# Protein changes in human monocyte-derived mature dendritic cells 16 hours after HSV-2 infection

Human monocyte-derived dendritic cells, matured with IL-1β, IL-6, TNF-α and prostaglandin E2, were infected with herpes simplex virus type 2 at a multiplicity of 5 or mock-infected, and compared after 16 hours. Proteins were identified against human and HSV-1 sequences only. HSV-2 proteins therefore appear under their HSV-1 names and are detected through conserved peptides.

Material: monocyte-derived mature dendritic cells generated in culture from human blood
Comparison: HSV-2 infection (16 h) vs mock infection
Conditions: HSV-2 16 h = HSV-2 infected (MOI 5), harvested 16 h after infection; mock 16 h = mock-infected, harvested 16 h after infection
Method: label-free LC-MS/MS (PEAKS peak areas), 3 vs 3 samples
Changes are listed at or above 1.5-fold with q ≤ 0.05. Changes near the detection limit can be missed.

Of 3620 proteins compared, 33 were higher and 1 lower in “HSV-2 16 h” than in “mock 16 h”.

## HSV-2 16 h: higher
UL48, Tegument protein VP16	230-fold, 3/3 agree
gC, Envelope glycoprotein C	190-fold, 2/2 agree
UL42, DNA polymerase processivity factor	110-fold, 2/2 agree
MCP, Major capsid protein	70-fold, 3/3 agree
RIR1, Ribonucleoside-diphosphate reductase large subunit	6.5-fold, 3/3 agree
VIM, Vimentin from Homo sapiens	3.8-fold, 3/3 agree

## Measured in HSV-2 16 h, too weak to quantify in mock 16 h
UL49, Tegument protein VP22	3/3 replicates
DUT, Deoxyuridine 5'-triphosphate nucleotidohydrolase	3/3 replicates
UL12, Alkaline nuclease	3/3 replicates
DBP, Major DNA-binding protein	3/3 replicates
UL47, Tegument protein UL47	3/3 replicates
UL37, Inner tegument protein	3/3 replicates
TK, Thymidine kinase	3/3 replicates
US2, Protein US2	3/3 replicates
US11, Accessory factor US11	3/3 replicates
ICP22, Transcriptional regulator ICP22	3/3 replicates
TRX2, Triplex capsid protein 2	3/3 replicates
CVC1, Capsid vertex component 1	3/3 replicates
UL55, Tegument protein UL55	3/3 replicates
US12, ICP47 protein	3/3 replicates
UL21, Tegument protein UL21	3/3 replicates
UL30, DNA polymerase catalytic subunit	3/3 replicates
CVC2, Capsid vertex component 2	3/3 replicates
gM, Envelope glycoprotein M	3/3 replicates
UL16, Cytoplasmic envelopment protein 2	3/3 replicates
HELI, DNA replication helicase	3/3 replicates
IFIT3, Interferon-induced protein with tetratricopeptide repeats 3 from Homo sapiens	3/3 replicates
RRAD, GTP-binding protein RAD from Homo sapiens	3/3 replicates
UL51, Tegument protein UL51	3/3 replicates
IGLL5, Immunoglobulin lambda-like polypeptide 5 from Homo sapiens	3/3 replicates
E9PSI1, Transmembrane 9 superfamily member from Homo sapiens	3/3 replicates
TRM1, Tripartite terminase subunit 1	3/3 replicates
IFIT2, Interferon-induced protein with tetratricopeptide repeats 2 from Homo sapiens	3/3 replicates

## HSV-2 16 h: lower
CCL17	57-fold, 3/3 agree

Viral proteins of every kinetic class accumulate, including tegument proteins (VP16, VP22, UL47), glycoprotein C, capsid components, thymidine kinase and the replication helicase. Among host proteins, the interferon-induced IFIT2 is detected only in infected cells, pointing to an antiviral response. The dendritic-cell chemokine CCL17 falls sharply.